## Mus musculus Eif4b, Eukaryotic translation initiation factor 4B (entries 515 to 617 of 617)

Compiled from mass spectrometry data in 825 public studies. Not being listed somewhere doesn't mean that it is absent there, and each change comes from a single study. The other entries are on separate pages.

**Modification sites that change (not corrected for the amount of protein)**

- S422 phosphorylation (Q8BGD9): 1 h of epiblast-like cell induction vs untreated — mouse embryonic stem cells (E14TG2a) differentiated towards epiblast-like cells — 3.6-fold higher (n=4)
- S422 phosphorylation (Q8BGD9): pilocarpine-induced status epilepticus vs mock treatment, both 4 h after, diazepam given to both — hippocampus of adult male C57BL/6N mice — 1.5-fold higher (n=4)
- S422 phosphorylation (Q8BGD9): pilocarpine-induced status epilepticus vs mock treatment, both 24 h after, diazepam given to both — hippocampus of adult male C57BL/6N mice — 1.5-fold higher (n=4)
- S422 phosphorylation (Q8BGD9): long-acting glucagon analogue vs vehicle, chow diet — liver of mice — 3.5-fold higher (n=4)
- S422 phosphorylation (Q8BGD9): 32 °C vs 37 °C, both in 350 mOsm/l medium — quiescent primary lung fibroblasts from mice, grown to confluence in culture — 5.2-fold lower (n=2)
- S422 phosphorylation (Q8BGD9): compound 258 (30 min) vs vehicle (30 min) — muscle bundles of mice — 1.8-fold higher (n=5)
- S422 phosphorylation (Q8BGD9): BVD-523 vs no inhibitor, wild-type Erk1, day 3 — mouse NIH3T3 cell clones stably expressing human Erk1 — 5.2-fold lower (n=3)
- S422 phosphorylation (Q8BGD9): Fgfr2 lacking exon 18 overexpression vs GFP — mouse NMuMG mammary epithelial cells stably expressing the indicated construct — 3.6-fold higher (n=4)
- S422 phosphorylation (Q8BGD9): Fgfr2 lacking exon 18 vs full-length Fgfr2 — mouse NMuMG mammary epithelial cells stably expressing the indicated construct — 2.5-fold higher (n=4)
- S422 phosphorylation (Q8BGD9): Fgfr2 lacking exon 18 fused to Bicc1 vs full-length Fgfr2 fused to Bicc1 — mouse NMuMG mammary epithelial cells stably expressing the indicated construct — 2.1-fold higher (n=3)
- S424 phosphorylation (Q8BGD9): BCNU and auranofin (2 h) vs untreated, both stimulated with insulin — 3T3-L1 adipocytes differentiated in culture from fibroblasts — 12-fold lower (n=4)
- S424 phosphorylation (Q8BGD9): insulin (100 nM, 10 min) vs no insulin, in control cells — mouse 3T3-L1 adipocytes differentiated in culture — 6.5-fold higher (n=6)
- S424 phosphorylation (Q8BGD9): 4OHT induction of cRAF-ErT2 (2 h) vs non-induced, both with DMSO — Erk1-knockout, Erk2-null mouse embryonic stem cells expressing analogue-sensitive Erk2 Q103A and inducible cRAF-ErT2 — 2-fold higher (n=3)
- S424 phosphorylation (Q8BGD9): pilocarpine-induced status epilepticus vs mock treatment, both 4 h after, diazepam given to both — hippocampus of adult male C57BL/6N mice — 1.5-fold higher (n=4)
- S424 phosphorylation (Q8BGD9): 32 °C vs 37 °C, both in 350 mOsm/l medium — quiescent primary lung fibroblasts from mice, grown to confluence in culture — 6.6-fold lower (n=2)
- S424 phosphorylation (Q8BGD9): day 3 vs day 1 after plating, Erk1 R84S — mouse NIH3T3 cell clones stably expressing human Erk1 — 19-fold higher (n=3)
- S424 phosphorylation (Q8BGD9): BVD-523 vs no inhibitor, Erk1 R84S, day 3 — mouse NIH3T3 cell clones stably expressing human Erk1 — 2.4-fold lower (n=3)
- S425 phosphorylation (Q8BGD9): insulin stimulation vs no insulin, both untreated — 3T3-L1 adipocytes differentiated in culture from fibroblasts — 9-fold higher (n=4)
- S425 phosphorylation (Q8BGD9): JAK2 V617F vs wild-type JAK2, both untreated — mouse Ba/F3 pro-B cells expressing JAK2 — 3.9-fold higher (n=4)
- S425 phosphorylation (Q8BGD9): EPO vs untreated, wild-type JAK2 — mouse Ba/F3 pro-B cells expressing JAK2 — 4.3-fold higher (n=4)
- S425 phosphorylation (Q8BGD9): ruxolitinib and EPO vs EPO alone, wild-type JAK2 — mouse Ba/F3 pro-B cells expressing JAK2 — 8.2-fold lower (n=4)
- S425 phosphorylation (Q8BGD9): quizartinib (24 h) vs untreated — mouse Ba/F3 cells expressing FLT3-ITD with the insertion in the juxtamembrane domain — 3.8-fold lower (n=4)
- S425 phosphorylation (Q8BGD9): HBSS starvation (1 h) vs fed DMEM, in ULK1-re-expressing cells — ULK1/ULK2 double knockout mouse embryonic fibroblasts — 2.7-fold lower (n=5)
- S425 phosphorylation (Q8BGD9): 30 min of epiblast-like cell induction vs untreated — mouse embryonic stem cells (E14TG2a) differentiated towards epiblast-like cells — 5.1-fold higher (n=4)
- S425 phosphorylation (Q8BGD9): 1 h of epiblast-like cell induction vs untreated — mouse embryonic stem cells (E14TG2a) differentiated towards epiblast-like cells — 4.7-fold higher (n=4)
- S425 phosphorylation (Q8BGD9): 4OHT induction of cRAF-ErT2 (2 h) vs non-induced, both with DMSO — Erk1-knockout, Erk2-null mouse embryonic stem cells expressing analogue-sensitive Erk2 Q103A and inducible cRAF-ErT2 — 2.1-fold higher (n=3)
- S425 phosphorylation (Q8BGD9): pilocarpine-induced status epilepticus vs mock treatment, both 4 h after, diazepam given to both — hippocampus of adult male C57BL/6N mice — 1.8-fold higher (n=4)
- S425 phosphorylation (Q8BGD9): pilocarpine-induced status epilepticus vs mock treatment, both 24 h after, diazepam given to both — hippocampus of adult male C57BL/6N mice — 1.4-fold higher (n=4)
- S425 phosphorylation (Q8BGD9): long-acting glucagon analogue vs vehicle, chow diet — liver of mice — 4.5-fold higher (n=4)
- S425 phosphorylation (Q8BGD9): long-acting glucagon analogue vs vehicle, wild type on high-fat diet — liver of mice — 4.4-fold higher (n=4)
- S425 phosphorylation (Q8BGD9): 32 °C vs 37 °C, both in 350 mOsm/l medium — quiescent primary lung fibroblasts from mice, grown to confluence in culture — 5.7-fold lower (n=2)
- S425 phosphorylation (Q8BGD9): day 3 vs day 1 after plating, Erk1 R84H — mouse NIH3T3 cell clones stably expressing human Erk1 — 2-fold lower (n=3)
- S430 phosphorylation (Q8BGD9): 4OHT induction of cRAF-ErT2 (2 h) vs non-induced, both with DMSO — Erk1-knockout, Erk2-null mouse embryonic stem cells expressing analogue-sensitive Erk2 Q103A and inducible cRAF-ErT2 — 2.3-fold higher (n=3)
- S430 phosphorylation (Q8BGD9): pilocarpine-induced status epilepticus vs mock treatment, both 24 h after, diazepam given to both — hippocampus of adult male C57BL/6N mice — 1.4-fold higher (n=4)
- S442 phosphorylation (Q8BGD9): ruxolitinib and EPO vs EPO alone, wild-type JAK2 — mouse Ba/F3 pro-B cells expressing JAK2 — 2.8-fold lower (n=4)
- S442 phosphorylation (Q8BGD9): HBSS starvation (1 h) vs fed DMEM, in ULK1-re-expressing cells — ULK1/ULK2 double knockout mouse embryonic fibroblasts — 1.5-fold lower (n=5)
- S445 phosphorylation (Q8BGD9): insulin stimulation vs no insulin, both untreated — 3T3-L1 adipocytes differentiated in culture from fibroblasts — 1.7-fold higher (n=4)
- S445 phosphorylation (Q8BGD9): chronic insulin vs untreated, both insulin-stimulated — mouse 3T3-L1 adipocytes differentiated in culture — 1.6-fold higher (n=4)
- S445 phosphorylation (Q8BGD9): dexamethasone vs untreated, both insulin-stimulated — mouse 3T3-L1 adipocytes differentiated in culture — 1.7-fold higher (n=4)
- S445 phosphorylation (Q8BGD9): TNF vs untreated, both insulin-stimulated — mouse 3T3-L1 adipocytes differentiated in culture — 1.6-fold higher (n=4)
- S445 phosphorylation (Q8BGD9): dexamethasone vs untreated, both unstimulated — mouse 3T3-L1 adipocytes differentiated in culture — 1.9-fold higher (n=4)
- S445 phosphorylation (Q8BGD9): TNF vs untreated, both unstimulated — mouse 3T3-L1 adipocytes differentiated in culture — 1.7-fold higher (n=4)
- S445 phosphorylation (Q8BGD9): ruxolitinib and EPO vs EPO alone, wild-type JAK2 — mouse Ba/F3 pro-B cells expressing JAK2 — 2.6-fold lower (n=4)
- S445 phosphorylation (Q8BGD9): quizartinib (24 h) vs untreated — mouse Ba/F3 cells expressing FLT3-ITD with the insertion in the juxtamembrane domain — 2.3-fold lower (n=4)
- S445 phosphorylation (Q8BGD9): 4OHT induction of cRAF-ErT2 (2 h) vs non-induced, both with DMSO — Erk1-knockout, Erk2-null mouse embryonic stem cells expressing analogue-sensitive Erk2 Q103A and inducible cRAF-ErT2 — 2.3-fold higher (n=3)
- S445 phosphorylation (Q8BGD9): compound 258 (2 h) vs vehicle (2 h) — muscle bundles of mice — 1.8-fold higher (n=5)
- S445 phosphorylation (Q8BGD9): compound 258 (30 min) vs vehicle (30 min) — muscle bundles of mice — 1.6-fold higher (n=5)
- S445 phosphorylation (Q8BGD9): norepinephrine (30 min) vs untreated — isolated pancreatic islets of mice — 1.7-fold higher (n=3)
- S459 phosphorylation (Q8BGD9): chronic insulin vs untreated, both insulin-stimulated — mouse 3T3-L1 adipocytes differentiated in culture — 2-fold higher (n=4)
- S459 phosphorylation (Q8BGD9): dexamethasone vs untreated, both insulin-stimulated — mouse 3T3-L1 adipocytes differentiated in culture — 1.5-fold higher (n=4)
- S459 phosphorylation (Q8BGD9): TNF vs untreated, both insulin-stimulated — mouse 3T3-L1 adipocytes differentiated in culture — 2-fold higher (n=4)
- S459 phosphorylation (Q8BGD9): MEK inhibitor vs DMSO — mouse Ba/F3 pro-B cells expressing JAK2 V617F — 2.5-fold lower (n=4)
- S489 phosphorylation (Q8BGD9): JAK2 V617F vs wild-type JAK2, both untreated — mouse Ba/F3 pro-B cells expressing JAK2 — quantified only in V617F untreated (n=4)
- S495 phosphorylation (Q8BGD9): 4OHT induction of cRAF-ErT2 (2 h) vs non-induced, both with DMSO — Erk1-knockout, Erk2-null mouse embryonic stem cells expressing analogue-sensitive Erk2 Q103A and inducible cRAF-ErT2 — 3.8-fold higher (n=3)
- S495 phosphorylation (Q8BGD9): 1-NM-PP1 vs DMSO pretreatment, both with 4OHT induction — Erk1-knockout, Erk2-null mouse embryonic stem cells expressing analogue-sensitive Erk2 Q103A and inducible cRAF-ErT2 — 3.4-fold lower (n=3)
- S497 phosphorylation (Q8BGD9): 72 h of epiblast-like cell induction vs untreated — mouse embryonic stem cells (E14TG2a) differentiated towards epiblast-like cells — 2.5-fold higher (n=4)
- S497 phosphorylation (Q8BGD9): 4OHT induction of cRAF-ErT2 (2 h) vs non-induced, both with DMSO — Erk1-knockout, Erk2-null mouse embryonic stem cells expressing analogue-sensitive Erk2 Q103A and inducible cRAF-ErT2 — 2.1-fold higher (n=3)
- S497 phosphorylation (Q8BGD9): 1-NM-PP1 vs DMSO pretreatment, both with 4OHT induction — Erk1-knockout, Erk2-null mouse embryonic stem cells expressing analogue-sensitive Erk2 Q103A and inducible cRAF-ErT2 — 2.4-fold lower (n=3)
- S497 phosphorylation (Q8BGD9): day 3 vs day 1 after plating, wild-type Erk1 — mouse NIH3T3 cell clones stably expressing human Erk1 — 3.1-fold higher (n=3)
- S497 phosphorylation (Q8BGD9): Fgfr2 lacking exon 18 overexpression vs GFP — mouse NMuMG mammary epithelial cells stably expressing the indicated construct — 1.7-fold higher (n=4)
- S497 phosphorylation (Q8BGD9): Fgfr2 lacking exon 18 fused to Bicc1 vs full-length Fgfr2 fused to Bicc1 — mouse NMuMG mammary epithelial cells stably expressing the indicated construct — 1.8-fold higher (n=3)
- S498 phosphorylation (Q8BGD9): chronic insulin vs untreated, both insulin-stimulated — mouse 3T3-L1 adipocytes differentiated in culture — 2.8-fold higher (n=4)
- S498 phosphorylation (Q8BGD9): 32 °C vs 37 °C, both in 350 mOsm/l medium — quiescent primary lung fibroblasts from mice, grown to confluence in culture — 2.3-fold lower (n=2)
- S504 phosphorylation (Q8BGD9): chronic insulin vs untreated, both insulin-stimulated — mouse 3T3-L1 adipocytes differentiated in culture — 2.8-fold higher (n=4)
- S504 phosphorylation (Q8BGD9): TNF vs untreated, both insulin-stimulated — mouse 3T3-L1 adipocytes differentiated in culture — 2-fold higher (n=4)
- S504 phosphorylation (Q8BGD9): TNF vs untreated, both unstimulated — mouse 3T3-L1 adipocytes differentiated in culture — 2-fold higher (n=4)
- S504 phosphorylation (Q8BGD9): quizartinib (24 h) vs untreated — mouse Ba/F3 cells expressing FLT3-ITD with the insertion in the juxtamembrane domain — 2.2-fold lower (n=4)
- S504 phosphorylation (Q8BGD9): p38a deletion (4-hydroxytamoxifen) vs ethanol vehicle — mouse mammary tumour cells with a conditional p38a (Mapk14) allele, SILAC-labelled cultures, phosphopeptide-enriched — 1.9-fold higher (n=7)
- S552 phosphorylation (Q8BGD9): high KCl (56 mM, 5 min) vs low KCl (5.6 mM, 5 min) — cultured hippocampal neurons from mouse embryos (DIV21) — 1.4-fold higher (n=4)
- S597 phosphorylation (Q8BGD9): 32 °C vs 37 °C, both in 350 mOsm/l medium — quiescent primary lung fibroblasts from mice, grown to confluence in culture — 1.4-fold lower (n=2)
- S597 phosphorylation (Q8BGD9): Fgfr2 lacking exon 18 overexpression vs GFP — mouse NMuMG mammary epithelial cells stably expressing the indicated construct — 2.2-fold higher (n=4)
- S597 phosphorylation (Q8BGD9): Fgfr2 lacking exon 18 vs full-length Fgfr2 — mouse NMuMG mammary epithelial cells stably expressing the indicated construct — 1.5-fold higher (n=4)
- S93 phosphorylation (Q8BGD9): chronic insulin vs untreated, both insulin-stimulated — mouse 3T3-L1 adipocytes differentiated in culture — 2.3-fold higher (n=4)
- S93 phosphorylation (Q8BGD9): TNF vs untreated, both insulin-stimulated — mouse 3T3-L1 adipocytes differentiated in culture — 2-fold higher (n=4)
- S93 phosphorylation (Q8BGD9): 72 h of epiblast-like cell induction vs untreated — mouse embryonic stem cells (E14TG2a) differentiated towards epiblast-like cells — 2.5-fold higher (n=4)
- S93 phosphorylation (Q8BGD9): 450 mOsm/l medium vs 350 mOsm/l control, both at 37 °C — quiescent primary lung fibroblasts from mice, grown to confluence in culture — 1.6-fold lower (n=2)
- S93 phosphorylation (Q8BGD9): Fgfr2 lacking exon 18 overexpression vs GFP — mouse NMuMG mammary epithelial cells stably expressing the indicated construct — 2.3-fold higher (n=4)
- S93 phosphorylation (Q8BGD9): Fgfr2 lacking exon 18 vs full-length Fgfr2 — mouse NMuMG mammary epithelial cells stably expressing the indicated construct — 1.7-fold higher (n=4)
- T412 phosphorylation (Q8BGD9): HBSS starvation (1 h) vs fed DMEM, in ULK1-re-expressing cells — ULK1/ULK2 double knockout mouse embryonic fibroblasts — 2.4-fold lower (n=5)
- T412 phosphorylation (Q8BGD9): 32 °C vs 37 °C, both in 350 mOsm/l medium — quiescent primary lung fibroblasts from mice, grown to confluence in culture — 1.7-fold lower (n=2)
- T420 phosphorylation (Q8BGD9): insulin (100 nM, 10 min) vs no insulin, in control cells — mouse 3T3-L1 adipocytes differentiated in culture — 5.5-fold higher (n=6)
- T420 phosphorylation (Q8BGD9): quizartinib (24 h) vs untreated — mouse Ba/F3 cells expressing FLT3-ITD with the insertion in the juxtamembrane domain — 3.5-fold lower (n=4)
- T420 phosphorylation (Q8BGD9): HBSS starvation (1 h) vs fed DMEM, in ULK1-re-expressing cells — ULK1/ULK2 double knockout mouse embryonic fibroblasts — 2.7-fold lower (n=5)
- T420 phosphorylation (Q8BGD9): 4OHT induction of cRAF-ErT2 (2 h) vs non-induced, both with DMSO — Erk1-knockout, Erk2-null mouse embryonic stem cells expressing analogue-sensitive Erk2 Q103A and inducible cRAF-ErT2 — 2.4-fold higher (n=3)
- T420 phosphorylation (Q8BGD9): 1-NM-PP1 vs DMSO pretreatment, both with 4OHT induction — Erk1-knockout, Erk2-null mouse embryonic stem cells expressing analogue-sensitive Erk2 Q103A and inducible cRAF-ErT2 — 3-fold lower (n=3)
- T420 phosphorylation (Q8BGD9): pilocarpine-induced status epilepticus vs mock treatment, both 4 h after, diazepam given to both — hippocampus of adult male C57BL/6N mice — 2.2-fold higher (n=4)
- T420 phosphorylation (Q8BGD9): pilocarpine-induced status epilepticus vs mock treatment, both 24 h after, diazepam given to both — hippocampus of adult male C57BL/6N mice — 1.7-fold higher (n=4)
- T420 phosphorylation (Q8BGD9): long-acting glucagon analogue vs vehicle, chow diet — liver of mice — 4.3-fold higher (n=4)
- T420 phosphorylation (Q8BGD9): long-acting glucagon analogue vs vehicle, wild type on high-fat diet — liver of mice — 3.6-fold higher (n=4)
- T420 phosphorylation (Q8BGD9): Fgfr2 lacking exon 18 overexpression vs GFP — mouse NMuMG mammary epithelial cells stably expressing the indicated construct — 2.7-fold higher (n=4)
- T420 phosphorylation (Q8BGD9): Fgfr2 lacking exon 18 vs full-length Fgfr2 — mouse NMuMG mammary epithelial cells stably expressing the indicated construct — 2.1-fold higher (n=4)
- T420 phosphorylation (Q8BGD9): Fgfr2 lacking exon 18 fused to Bicc1 vs full-length Fgfr2 fused to Bicc1 — mouse NMuMG mammary epithelial cells stably expressing the indicated construct — 1.7-fold higher (n=3)
- T450 phosphorylation (Q8BGD9): JAK2 V617F vs wild-type JAK2, both untreated — mouse Ba/F3 pro-B cells expressing JAK2 — quantified only in V617F untreated (n=4)
- T500 phosphorylation (Q8BGD9): 4OHT induction of cRAF-ErT2 (2 h) vs non-induced, both with DMSO — Erk1-knockout, Erk2-null mouse embryonic stem cells expressing analogue-sensitive Erk2 Q103A and inducible cRAF-ErT2 — 2-fold higher (n=3)
- T500 phosphorylation (Q8BGD9): 1-NM-PP1 vs DMSO pretreatment, both with 4OHT induction — Erk1-knockout, Erk2-null mouse embryonic stem cells expressing analogue-sensitive Erk2 Q103A and inducible cRAF-ErT2 — 2.1-fold lower (n=3)
- T500 phosphorylation (Q8BGD9): 450 mOsm/l medium vs 350 mOsm/l control, both at 37 °C — quiescent primary lung fibroblasts from mice, grown to confluence in culture — 1.4-fold lower (n=2)
- T500 phosphorylation (Q8BGD9): 32 °C vs 37 °C, both in 350 mOsm/l medium — quiescent primary lung fibroblasts from mice, grown to confluence in culture — 2.6-fold lower (n=2)
- T506 phosphorylation (Q8BGD9): chronic insulin vs untreated, both insulin-stimulated — mouse 3T3-L1 adipocytes differentiated in culture — 2.2-fold lower (n=4)
- T506 phosphorylation (Q8BGD9): dexamethasone vs untreated, both insulin-stimulated — mouse 3T3-L1 adipocytes differentiated in culture — 2.7-fold higher (n=4)
- T506 phosphorylation (Q8BGD9): dexamethasone vs untreated, both unstimulated — mouse 3T3-L1 adipocytes differentiated in culture — 5.6-fold higher (n=4)
- Y141 phosphotyrosine (Q8BGD9): Fgfr2 lacking exon 18 vs full-length Fgfr2 — mouse NMuMG mammary epithelial cells stably expressing the indicated construct — 2.7-fold higher (n=3)
- Y211 phosphotyrosine (Q8BGD9): Fgfr2 lacking exon 18 vs full-length Fgfr2 — mouse NMuMG mammary epithelial cells stably expressing the indicated construct — 1.9-fold higher (n=3)
- Y316 phosphorylation (Q8BGD9): Fgfr2 lacking exon 18 overexpression vs GFP — mouse NMuMG mammary epithelial cells stably expressing the indicated construct — quantified only in Fgfr2-dE18 (n=4)